# Serum extracellular vesicle proteins at tuberculosis diagnosis versus non-progressing controls in South African adults

HIV-negative adults in a tuberculosis risk study gave serum at enrolment and were followed up. Serum taken at diagnosis from those who developed TB during follow-up is compared with enrolment serum from participants who stayed free of TB for 15 months. Vesicles were isolated by polymer precipitation, which also co-isolates abundant serum proteins.

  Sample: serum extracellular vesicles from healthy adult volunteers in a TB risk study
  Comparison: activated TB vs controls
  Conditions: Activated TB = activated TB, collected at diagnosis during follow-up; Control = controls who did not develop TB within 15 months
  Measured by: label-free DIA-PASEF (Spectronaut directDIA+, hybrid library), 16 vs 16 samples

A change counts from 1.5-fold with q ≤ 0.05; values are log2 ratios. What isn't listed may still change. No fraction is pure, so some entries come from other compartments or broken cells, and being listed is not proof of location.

Of 385 proteins tested, 16 were higher and 10 lower in “Activated TB” than in “Control”.

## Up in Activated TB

| Symbol | Description | Log2 ratio | Replicates agreeing |
| --- | --- | --- | --- |
| CRP | C-reactive protein | +3.9 | 16/16 |
| SAA1 | Serum amyloid A-1 protein | +2.5 | 16/16 |
| S100A8 | Protein S100-A8 | +1.5 | 14/16 |
| FTL | Ferritin light chain | +1.4 | 15/15 |
| ORM1 | Alpha-1-acid glycoprotein 1 | +1.3 | 15/16 |
| LRG1 | Leucine-rich alpha-2-glycoprotein | +1.1 | 14/16 |
| FCGR3B | Low affinity immunoglobulin gamma Fc region receptor III-B | +1.0 | 13/16 |
| S100A9 | Protein S100-A9 | +1.0 | 14/16 |
| LBP | Lipopolysaccharide-binding protein | +1.0 | 15/16 |
| FGG | Fibrinogen gamma chain | +0.9 | 15/16 |
| FCN2 | Ficolin-2 | +0.9 | 15/16 |
| SERPINA3 | Alpha-1-antichymotrypsin | +0.8 | 15/16 |
| FGB | Fibrinogen beta chain | +0.7 | 16/16 |
| C9 | Complement component C9 | +0.7 | 14/16 |
| ICAM1 | Intercellular adhesion molecule 1 | +0.7 | 15/16 |
| MYH9 | Myosin-9 | +0.6 | 14/14 |

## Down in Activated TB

| Gene name | Description | Log2 ratio | Replicates agreeing |
| --- | --- | --- | --- |
| RBP4 | Retinol-binding protein 4 | -0.8 | 15/16 |
| GPLD1 | Phosphatidylinositol-glycan-specific phospholipase D | -0.7 | 16/16 |
| TF | Serotransferrin | -0.6 | 15/16 |
| PGLYRP2 | N-acetylmuramoyl-L-alanine amidase | -0.6 | 13/16 |
| APOM | Apolipoprotein M | -0.6 | 14/16 |
| SERPINA5 | Plasma serine protease inhibitor | -0.6 | 15/16 |
| CRTAC1 | Cartilage acidic protein 1 | -0.6 | 16/16 |
| FN1 | Fibronectin | -0.6 | 14/16 |
| HRG | Histidine-rich glycoprotein | -0.6 | 12/16 |
| LUM | Lumican | -0.6 | 13/16 |

Proteins that rise are mainly acute-phase reactants (C-reactive protein, serum amyloid A-1, alpha-1-acid glycoprotein 1, LBP, fibrinogen chains) and neutrophil-derived proteins such as S100-A8, S100-A9 and FCGR3B. Proteins that fall include transferrin, retinol-binding protein 4 and apolipoprotein M, which typically drop during systemic inflammation. Because these preparations contain much plasma protein, the changes may reflect serum composition as much as vesicle cargo.